# Vitis vinifera VIT_03s0038g03570 (L-ascorbate oxidase-like) [D7U4U5]

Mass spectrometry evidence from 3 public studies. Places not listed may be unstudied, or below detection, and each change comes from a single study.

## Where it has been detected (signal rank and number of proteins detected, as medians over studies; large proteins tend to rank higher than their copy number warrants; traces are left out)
  berry skin (Vitis vinifera with Vitis berlandieri with Vitis riparia) — rank 110 of 1000 (1 study)
  berry skin — rank 260 of 1000 (1 study)
  leaf petiole — rank 2400 of 3900 (1 study)

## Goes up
  veraison vs pre-veraison [berry mesocarp of Niagara Rosada grapevine]: 53× (n=3)
  post-veraison vs pre-veraison [berry mesocarp of Niagara Rosada grapevine]: 29× (n=3)

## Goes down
  post-veraison vs veraison [berry mesocarp of Niagara Rosada grapevine]: 1.7× (n=3)